## Os07g0181000 (Pyruvate kinase) in Oryza sativa

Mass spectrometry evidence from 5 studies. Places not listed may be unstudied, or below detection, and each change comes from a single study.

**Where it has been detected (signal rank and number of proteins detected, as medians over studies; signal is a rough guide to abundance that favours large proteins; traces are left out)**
shoot [#560 of 4300 (1 study)]
shoot (Oryza sativa with Rhizoctonia solani) [#580 of 4300 (1 study)]
leaf [#910 of 7500 (3 studies, 840 to 1400)]
seed [#1200 of 6000 (1 study)]
seedling [#2100 of 4200 (1 study)]